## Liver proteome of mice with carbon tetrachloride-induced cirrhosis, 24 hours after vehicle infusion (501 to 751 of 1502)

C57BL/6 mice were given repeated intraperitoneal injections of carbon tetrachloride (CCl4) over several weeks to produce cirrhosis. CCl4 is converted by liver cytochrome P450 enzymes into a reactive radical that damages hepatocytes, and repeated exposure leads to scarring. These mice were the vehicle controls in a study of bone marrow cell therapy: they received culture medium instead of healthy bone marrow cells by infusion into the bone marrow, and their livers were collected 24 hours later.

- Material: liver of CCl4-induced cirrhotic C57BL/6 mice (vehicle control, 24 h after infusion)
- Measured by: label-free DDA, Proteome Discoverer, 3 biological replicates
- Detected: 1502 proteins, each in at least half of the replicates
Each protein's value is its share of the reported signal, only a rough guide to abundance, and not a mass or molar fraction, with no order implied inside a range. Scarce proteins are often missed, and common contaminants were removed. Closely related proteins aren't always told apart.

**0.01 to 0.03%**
- Aadac (Arylacetamide deacetylase)
- Aars1 (Alanine--tRNA ligase, cytoplasmic)
- Acaca (Acetyl-CoA carboxylase 1)
- Acad11 (Acyl-CoA dehydrogenase family member 11)
- Acbd5 (Acyl-CoA-binding domain-containing protein 5)
- Acsm1 (Acyl-coenzyme A synthetase ACSM1, mitochondrial)
- Actn1 (Alpha-actinin-1)
- Acy3 (N-acyl-aromatic-L-amino acid amidohydrolase (carboxylate-forming))
- Aifm1 (Apoptosis-inducing factor 1, mitochondrial)
- Akr1d1 (Aldo-keto reductase family 1 member D1)
- Alad (Delta-aminolevulinic acid dehydratase)
- Aldoa (Fructose-bisphosphate aldolase A)
- Amdhd1 (Probable imidazolonepropionase)
- Anxa1 (Annexin A1)
- Anxa7 (Annexin A7)
- Ap1b1 (AP-1 complex subunit beta-1)
- Ap2b1 (AP-2 complex subunit beta)
- Apoc1 (Apolipoprotein C-I)
- Arf3 (ADP-ribosylation factor 3)
- Arpc5 (Actin-related protein 2/3 complex subunit 5)
- Atox1 (Copper transport protein ATOX1)
- Atp5pf (ATP synthase peripheral stalk subunit F6, mitochondrial)
- Atp6v1a (V-type proton ATPase catalytic subunit A)
- Atp6v1e1 (V-type proton ATPase subunit E 1)
- Bet1 (BET1 homolog)
- Blvrb (Flavin reductase (NADPH))
- Bpnt1 (3'(2'),5'-bisphosphate nucleotidase 1)
- Bst2 (Bone marrow stromal antigen 2)
- Cap1 (Adenylyl cyclase-associated protein 1)
- Caprin1 (Caprin-1)
- Cct3 (T-complex protein 1 subunit gamma)
- Cct6a (T-complex protein 1 subunit zeta)
- Cd82 (CD82 antigen)
- Cela2a (Chymotrypsin-like elastase family member 2A)
- Ces1 (Liver carboxylesterase 1)
- Ces1c (Carboxylesterase 1C)
- Ces2e (Pyrethroid hydrolase Ces2e)
- Cgn (Cingulin)
- Chchd3 (MICOS complex subunit Mic19)
- Chdh (Choline dehydrogenase, mitochondrial)
- Cisd1 (CDGSH iron-sulfur domain-containing protein 1)
- Ckm (Creatine kinase M-type)
- Clec4f (C-type lectin domain family 4 member F)
- Cltb (Clathrin light chain B)
- Clu (Clusterin)
- Cndp2 (Cytosolic non-specific dipeptidase)
- Coasy (Bifunctional coenzyme A synthase)
- Cops8 (COP9 signalosome complex subunit 8)
- Coq9 (Ubiquinone biosynthesis protein COQ9, mitochondrial)
- Cox5b (Cytochrome c oxidase subunit 5B, mitochondrial)
- Cox7a2 (Cytochrome c oxidase subunit 7A2, mitochondrial)
- Cox7c (Cytochrome c oxidase subunit 7C, mitochondrial)
- Cpa1 (Carboxypeptidase A1)
- Cpq (Carboxypeptidase Q)
- Cpt1a (Carnitine O-palmitoyltransferase 1, liver isoform)
- Cryz (Quinone oxidoreductase)
- Ctrb1 (Chymotrypsinogen B)
- Ctsb (Cathepsin B)
- Cyp1a2 (Cytochrome P450 1A2)
- Cyp27a1 (Sterol 26-hydroxylase, mitochondrial)
- Cyp2c40 (Cytochrome P450 2C40)
- Cyp2d9 (Cytochrome P450 2D9)
- Dap (Death-associated protein 1)
- Dcn (Decorin)
- Dcxr (L-xylulose reductase)
- Ddost (Dolichyl-diphosphooligosaccharide--protein glycosyltransferase 48 kDa subunit)
- Dlat (Dihydrolipoyllysine-residue acetyltransferase component of pyruvate dehydrogenase complex, mitochondrial)
- Dpyd (Dihydropyrimidine dehydrogenase [NADP(+)])
- Dstn (Destrin)
- Ebp (3-beta-hydroxysteroid-Delta(8),Delta(7)-isomerase)
- Echdc3 (Enoyl-CoA hydratase domain-containing protein 3, mitochondrial)
- Eci1 (Enoyl-CoA delta isomerase 1, mitochondrial)
- Eci2 (Enoyl-CoA delta isomerase 2)
- Eef1b (Elongation factor 1-beta)
- Egfr (Epidermal growth factor receptor)
- Ehd3 (EH domain-containing protein 3)
- Eif3f (Eukaryotic translation initiation factor 3 subunit F)
- Eif4g2 (Eukaryotic translation initiation factor 4 gamma 2)
- Entpd5 (Ectonucleoside triphosphate diphosphohydrolase 5)
- Eprs1 (Bifunctional glutamate/proline--tRNA ligase)
- Ethe1 (Persulfide dioxygenase ETHE1, mitochondrial)
- Fabp2 (Fatty acid-binding protein, intestinal)
- Fam136a (Protein FAM136A)
- Fgg (Fibrinogen gamma chain)
- G3bp1 (Ras GTPase-activating protein-binding protein 1)
- Galk1 (Galactokinase)
- Gamt (Guanidinoacetate N-methyltransferase)
- Gatd3 (Glutamine amidotransferase-like class 1 domain-containing protein 3, mitochondrial)
- Gclm (Glutamate--cysteine ligase regulatory subunit)
- Gcn1 (Stalled ribosome sensor GCN1)
- Gdi2 (Rab GDP dissociation inhibitor beta)
- Gls2 (Glutaminase liver isoform, mitochondrial)
- Glul (Glutamine synthetase)
- Gpnmb (Transmembrane glycoprotein NMB)
- Gss (Glutathione synthetase)
- Gstt3 (Glutathione S-transferase theta-3)
- Gys2 (Glycogen [starch] synthase, liver)
- H1-5 (Histone H1.5)
- H2-D1 (H-2 class I histocompatibility antigen, D-B alpha chain)
- H2ac21 (Histone H2A type 2-B)
- H2az2 (Histone H2A.V)
- H2bc18 (Histone H2B type 2-B)
- H6pd (GDH/6PGL endoplasmic bifunctional protein)
- Hacl1 (2-hydroxyacyl-CoA lyase 1)
- Hao1 (2-Hydroxyacid oxidase 1)
- Hibch (3-hydroxyisobutyryl-CoA hydrolase, mitochondrial)
- Hint1 (Adenosine 5'-monophosphoramidase HINT1)
- Hint2 (Adenosine 5'-monophosphoramidase HINT2)
- Hnrnpa3 (Heterogeneous nuclear ribonucleoprotein A3)
- Hnrnpc (Heterogeneous nuclear ribonucleoproteins C1/C2)
- Hsd17b11 (Estradiol 17-beta-dehydrogenase 11)
- Hsd17b2 (Estradiol 17-beta-dehydrogenase 2)
- Hsdl2 (Hydroxysteroid dehydrogenase-like protein 2)
- Iah1 (Isoamyl acetate-hydrolyzing esterase 1 homolog)
- Idh3a (Isocitrate dehydrogenase [NAD] subunit alpha, mitochondrial)
- Igkc (Immunoglobulin kappa constant)
- Iqgap2 (Ras GTPase-activating-like protein IQGAP2)
- Isoc2a (Isochorismatase domain-containing protein 2A)
- Itgb1 (Integrin beta-1)
- Khsrp (Far upstream element-binding protein 2)
- Kpnb1 (Importin subunit beta-1)
- Kyat1 (Kynurenine--oxoglutarate transaminase 1)
- Lamp1 (Lysosome-associated membrane glycoprotein 1)
- Letm1 (Mitochondrial proton/calcium exchanger protein)
- Lgals3bp (Galectin-3-binding protein)
- Lgals9 (Galectin-9)
- Lonp1 (Lon protease homolog, mitochondrial)
- Lrp1 (Prolow-density lipoprotein receptor-related protein 1)
- Man2b2 (Epididymis-specific alpha-mannosidase)
- Mia2 (Melanoma inhibitory activity protein 2)
- Mif (Macrophage migration inhibitory factor)
- Mrpl12 (Large ribosomal subunit protein bL12m)
- Msn (Moesin)
- Mtch2 (Mitochondrial carrier homolog 2)
- Mug1 (Murinoglobulin-1)
- Mvp (Major vault protein)
- Nampt (Nicotinamide phosphoribosyltransferase)
- Naprt (Nicotinate phosphoribosyltransferase)
- Naxe (NAD(P)H-hydrate epimerase)
- Ncl (Nucleolin)
- Ndufa10 (NADH dehydrogenase [ubiquinone] 1 alpha subcomplex subunit 10, mitochondrial)
- Ndufa12 (NADH dehydrogenase [ubiquinone] 1 alpha subcomplex subunit 12)
- Ndufa13 (NADH dehydrogenase [ubiquinone] 1 alpha subcomplex subunit 13)
- Ndufs2 (NADH dehydrogenase [ubiquinone] iron-sulfur protein 2, mitochondrial)
- Ndufs3 (NADH dehydrogenase [ubiquinone] iron-sulfur protein 3, mitochondrial)
- Ndufv1 (NADH dehydrogenase [ubiquinone] flavoprotein 1, mitochondrial)
- Ndufv2 (NADH dehydrogenase [ubiquinone] flavoprotein 2, mitochondrial)
- Nt5c3a (Cytosolic 5'-nucleotidase 3A)
- Oat (Ornithine aminotransferase, mitochondrial)
- Park7 (Parkinson disease protein 7 homolog)
- Pbld1 (Phenazine biosynthesis-like domain-containing protein 1)
- Pcbp1 (Poly(rC)-binding protein 1)
- Pck1 (Phosphoenolpyruvate carboxykinase, cytosolic [GTP])
- Pdhb (Pyruvate dehydrogenase E1 component subunit beta, mitochondrial)
- Pdxk (Pyridoxal kinase)
- Picalm (Phosphatidylinositol-binding clathrin assembly protein)
- Pipox (Peroxisomal sarcosine oxidase)
- Plec (Plectin)
- Pm20d1 (N-fatty-acyl-amino acid synthase/hydrolase PM20D1)
- Pnpo (Pyridoxine-5'-phosphate oxidase)
- Pon1 (Serum paraoxonase/arylesterase 1)
- Ppif (Peptidyl-prolyl cis-trans isomerase F, mitochondrial)
- Ppp1r7 (Protein phosphatase 1 regulatory subunit 7)
- Prdx3 (Thioredoxin-dependent peroxide reductase, mitochondrial)
- Prodh (Proline dehydrogenase 1, mitochondrial)
- Psap (Prosaposin)
- Psma5 (Proteasome subunit alpha type-5)
- Psmc4 (26S proteasome regulatory subunit 6B)
- Ptbp1 (Polypyrimidine tract-binding protein 1)
- Ptgr3 (Prostaglandin reductase-3)
- Q91V76 (Ester hydrolase C11orf54 homolog)
- Rack1 (Small ribosomal subunit protein RACK1)
- Rad23b (UV excision repair protein RAD23 homolog B)
- Rap1b (Ras-related protein Rap-1b)
- Rbp1 (Retinol-binding protein 1)
- Rbp2 (Retinol-binding protein 2)
- Rmdn3 (Regulator of microtubule dynamics protein 3)
- Rpl14 (Large ribosomal subunit protein eL14)
- Rpl17 (Large ribosomal subunit protein uL22)
- Rpl18a (Large ribosomal subunit protein eL20)
- Rpl21 (Large ribosomal subunit protein eL21)
- Rpl23 (Large ribosomal subunit protein uL14)
- Rpl23a (Large ribosomal subunit protein uL23)
- Rpl26 (Large ribosomal subunit protein uL24)
- Rpl27 (Large ribosomal subunit protein eL27)
- Rpl28 (Large ribosomal subunit protein eL28)
- Rpl29 (Large ribosomal subunit protein eL29)
- Rpl34 (Large ribosomal subunit protein eL34)
- Rpn2 (Dolichyl-diphosphooligosaccharide--protein glycosyltransferase subunit 2)
- Rps11 (Small ribosomal subunit protein uS17)
- Rps14 (Small ribosomal subunit protein uS11)
- Rps15a (Small ribosomal subunit protein uS8)
- Rps21 (Small ribosomal subunit protein eS21)
- Rps23 (Small ribosomal subunit protein uS12)
- Rps28 (Small ribosomal subunit protein eS28)
- Rps29 (Small ribosomal subunit protein uS14)
- Rps8 (Small ribosomal subunit protein eS8)
- Rsu1 (Ras suppressor protein 1)
- Rtcb (RNA-splicing ligase RtcB homolog)
- Sar1b (Small COPII coat GTPase SAR1B)
- Scarb1 (Scavenger receptor class B member 1)
- Scarb2 (Lysosome membrane protein 2)
- Scpep1 (Retinoid-inducible serine carboxypeptidase)
- Sec22b (Vesicle-trafficking protein SEC22b)
- Sec31a (Protein transport protein Sec31A)
- Sec61a1 (Protein transport protein Sec61 subunit alpha isoform 1)
- Sec61b (Protein transport protein Sec61 subunit beta)
- Sephs2 (Selenide, water dikinase 2)
- Serbp1 (SERPINE1 mRNA-binding protein 1)
- Serpina1b (Alpha-1-antitrypsin 1-2)
- Serpina1e (Alpha-1-antitrypsin 1-5)
- Sfxn1 (Sideroflexin-1)
- Shpk (Sedoheptulokinase)
- Slc25a10 (Mitochondrial dicarboxylate carrier)
- Slc25a22 (Mitochondrial glutamate carrier 1)
- Slc27a2 (Long-chain fatty acid transport protein 2)
- Slc27a5 (Long-chain fatty acid transport protein 5)
- Snd1 (Staphylococcal nuclease domain-containing protein 1)
- Snx2 (Sorting nexin-2)
- Ssb (Lupus La protein homolog)
- Ssr1 (Translocon-associated protein subunit alpha)
- St13 (Hsc70-interacting protein)
- Stard10 (START domain-containing protein 10)
- Stt3a (Dolichyl-diphosphooligosaccharide--protein glycosyltransferase subunit STT3A)
- Tagln (Transgelin)
- Tagln2 (Transgelin-2)
- Tars1 (Threonine--tRNA ligase 1, cytoplasmic)
- Tecr (Very-long-chain enoyl-CoA reductase)
- Tfam (Transcription factor A, mitochondrial)
- Timm44 (Mitochondrial import inner membrane translocase subunit TIM44)
- Tmem205 (Transmembrane protein 205)
- Tmem30a (Cell cycle control protein 50A)
- Tpd52l2 (Tumor protein D54)
- Tpm2 (Tropomyosin beta chain)
- Tpm4 (Tropomyosin alpha-4 chain)
- Tpmt (Thiopurine S-methyltransferase)
- Tpp1 (Tripeptidyl-peptidase 1)
- Tpr (Nucleoprotein TPR)
- Trap1 (Heat shock protein 75 kDa, mitochondrial)
- Ttc36 (Tetratricopeptide repeat protein 36)
- Ttpa (Alpha-tocopherol transfer protein)
- Tuba1a (Tubulin alpha-1A chain)
- Ube2l3 (Ubiquitin-conjugating enzyme E2 L3)
- Ube2v1 (Ubiquitin-conjugating enzyme E2 variant 1)
- Ugt3a2 (UDP-glucuronosyltransferase 3A2)
- Uqcr10 (Cytochrome b-c1 complex subunit 9)
- Urad (2-oxo-4-hydroxy-4-carboxy-5-ureidoimidazoline decarboxylase)
- Uso1 (General vesicular transport factor p115)
- Ywhab (14-3-3 protein beta/alpha)
- Ywhah (14-3-3 protein eta)
- Ywhaq (14-3-3 protein theta)